**Bos taurus GPSM1 (G protein signaling modulator 1)**

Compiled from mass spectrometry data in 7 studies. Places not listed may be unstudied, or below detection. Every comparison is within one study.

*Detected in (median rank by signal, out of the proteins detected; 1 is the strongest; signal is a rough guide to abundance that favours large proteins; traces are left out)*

• arcuate nucleus: no. 1400 of 4300 (1 study)
• testis: no. 1900 of 4400 (1 study)
• MDBK cells: no. 1900 of 3100 (1 study)
• MDBK cells (Bos taurus with Caprine alphaherpesvirus 1): no. 2000 of 3100 (1 study)
• anterior pituitary: no. 2400 of 3800 (1 study)
• granulosa cells: no. 2600 of 4100 (1 study)

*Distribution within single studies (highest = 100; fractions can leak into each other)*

• ovarian cortex decellularized extracellular matrix 100, endometrium decellularized extracellular matrix 81, ovarian medulla decellularized extracellular matrix 42, oviduct decellularized extracellular matrix 41

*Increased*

• primary bovine myoblast lines derived from skeletal muscle and expanded in culture | conventional differentiation medium vs undifferentiated myoblasts in myoblast medium | 1.6-fold (n=2)

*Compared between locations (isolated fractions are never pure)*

• Bos taurus decellularized extracellular matrix | endometrium vs oviduct | 1.8-fold higher (n=10)
• Bos taurus decellularized extracellular matrix | ovarian cortex vs ovarian medulla | 2.4-fold higher (n=10)